## POLR2I (DNA-directed RNA polymerase II subunit RPB9), Sus scrofa

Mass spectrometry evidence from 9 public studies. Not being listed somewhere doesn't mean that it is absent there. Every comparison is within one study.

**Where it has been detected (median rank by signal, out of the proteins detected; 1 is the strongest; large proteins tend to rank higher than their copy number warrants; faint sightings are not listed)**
- longissimus dorsi muscle: #2200 of 5100 (1 study)
- pancreas: #3400 of 6500 (2 studies, 2700 to 4000)
- right atrium: #3100 of 5200 (1 study)
- right ventricle: #3200 of 5000 (1 study)
- lung: #3200 of 4600 (1 study)
- left atrium: #3400 of 5200 (1 study)
- left ventricle: #3300 of 5000 (1 study)
- lung: #3700 of 6100 (1 study)
- endometrium: #3600 of 5100 (1 study)
- liver: #3700 of 5600 (1 study)
- pancreatic ductal organoids: #4800 of 8300 (1 study)

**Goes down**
- longissimus dorsi muscle of large-body Lijiang pigs | 6 months vs 0 months old, large-body Lijiang pigs | 1.5× (n=3)
- longissimus dorsi muscle of small-body Lijiang pigs | 6 months vs 0 months old, small-body Lijiang pigs | 2.5× (n=3)